**mgst3.L Glutathione S-transferase 3, mitochondrial in Xenopus laevis**

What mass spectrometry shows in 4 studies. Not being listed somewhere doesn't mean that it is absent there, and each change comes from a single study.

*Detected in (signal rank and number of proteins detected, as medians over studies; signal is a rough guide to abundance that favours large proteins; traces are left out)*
- blastomeres — rank 43 of 100 (1 study)
- D11 blastomere — rank 88 of 430 (1 study)
- animal cap blastomeres — rank 330 of 740 (1 study)

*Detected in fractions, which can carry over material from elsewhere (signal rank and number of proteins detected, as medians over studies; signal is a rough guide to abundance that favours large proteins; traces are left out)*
- D11 blastomere, aspirated subcellular portion — rank 93 of 1200 (1 study)

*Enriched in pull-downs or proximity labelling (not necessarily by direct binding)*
- Nrp1 pull-down vs IgG control pull-down, in anti-IgG, anti-DCC and anti-Nrp1 immunoprecipitates from brains of Xenopus laevis embryos: quantified only in Nrp1 IP (n=2)